purH, Bifunctional purine biosynthesis protein PurH in Acinetobacter baumannii

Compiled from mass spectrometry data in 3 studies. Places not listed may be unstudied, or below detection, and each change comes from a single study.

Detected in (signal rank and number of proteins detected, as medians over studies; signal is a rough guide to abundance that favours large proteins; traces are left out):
• cultured cells — no. 300 of 1800 (3 studies, 210 to 720)

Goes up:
• surA skp degP triple knockout vs wild type [whole-cell lysates of Acinetobacter baumannii AB5075 grown in LB]: 1.5x (n=3)
• surA skp degP triple knockout vs wild type [membrane fractions of Acinetobacter baumannii AB5075 grown in LB]: quantified only in triple knockout (n=3)